mRpL41 (Large ribosomal subunit protein mL41), Drosophila melanogaster

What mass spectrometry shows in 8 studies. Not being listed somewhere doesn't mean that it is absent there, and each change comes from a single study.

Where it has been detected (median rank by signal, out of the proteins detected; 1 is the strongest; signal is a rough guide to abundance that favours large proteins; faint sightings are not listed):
embryo  #1000 of 1600 (1 study)
flight muscle  #1200 of 2200 (1 study)
whole body  #2100 of 4900 (2 studies, 1500 to 2700)
prepupa  #2800 of 6900 (1 study)
larva  #2700 of 5100 (2 studies, 2000 to 3300)
head  #3300 of 6200 (2 studies, 3200 to 3500)
testis  #3500 of 5700 (1 study)

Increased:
whole third instar Drosophila melanogaster larvae; heterozygous dilp1 mutation vs mtDNA mutator alone: 1.6-fold (n=4)

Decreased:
whole third instar Drosophila melanogaster larvae; POLγ exonuclease-deficient mtDNA mutator vs tamas wild-type control: 1.7-fold (n=4)